Tcirg1 V-type proton ATPase subunit a, Rattus norvegicus

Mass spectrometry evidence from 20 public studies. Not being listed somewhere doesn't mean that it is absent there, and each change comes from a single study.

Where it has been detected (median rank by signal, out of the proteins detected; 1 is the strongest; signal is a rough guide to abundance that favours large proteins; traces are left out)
biotube graft  #110 of 1600 (1 study)
NR8383 cells  #1000 of 6000 (1 study)
bone marrow mesenchymal stromal cells  #2300 of 7300 (1 study)
cardiomyocyte-neuron co-culture  #1400 of 2500 (1 study)
astrocytes  #1800 of 3700 (1 study)
liver  #2500 of 4100 (5 studies, 1900 to 3000)
submandibular gland  #3100 of 4700 (1 study)
cardiomyocytes  #3600 of 5500 (1 study)
neurointermediate lobe of pituitary  #4500 of 7800 (1 study)

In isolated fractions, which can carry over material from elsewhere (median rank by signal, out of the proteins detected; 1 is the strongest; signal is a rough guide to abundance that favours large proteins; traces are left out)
L6 myoblasts, membranes  #630 of 6200 (1 study)

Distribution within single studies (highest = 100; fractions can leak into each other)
microvascular fragment spheroids 100, angiotumoroids 89, tumor cell spheroids 41

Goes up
angiotumoroids of primary rat breast tumor cells co-cultured with adipose-derived microvascular fragments in low-attachment culture vs spheroids of primary rat breast tumor cells grown in low-attachment culture | angiotumoroid (tumor cells plus microvascular fragments) vs tumor cell spheroid | 2.1× (n=4)
hippocampus of young (1.5-month-old) male rats | NHE6 knockout vs wild type | 1.6× (n=7)
hippocampus of 8.5-month-old male rats | NHE6 knockout vs wild type | 2.4× (n=7)
lung tissue of rats | 3 h after oleic acid vs before treatment | 1.7× (n=3)
lung tissue of rats | 6 h after oleic acid vs before treatment | 1.6× (n=3)
neonatal rat ventricular myocytes in culture | Tbx18 transduction vs GFP transduction | 1.5× (n=5)
primary cells from DMBA-induced mammary tumours of female Wistar rats, expanded in culture | 3D spheroid culture vs 2D monolayer culture | 2.4× (n=5)

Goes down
membrane-enriched fraction of rat L6 myoblast cell line differentiated into myotubes | 3 days of differentiation vs undifferentiated myoblasts | 1.3× (n=3)
membrane-enriched fraction of rat L6 myoblast cell line differentiated into myotubes | 7-day myotubes vs undifferentiated myoblasts | 1.8× (n=3)

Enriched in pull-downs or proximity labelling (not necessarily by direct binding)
anti-AKAP2 immunoprecipitations from primary rat cardiac fibroblasts | AKAP2 immunoprecipitation vs control IgG | quantified only in AKAP2 IP (n=3)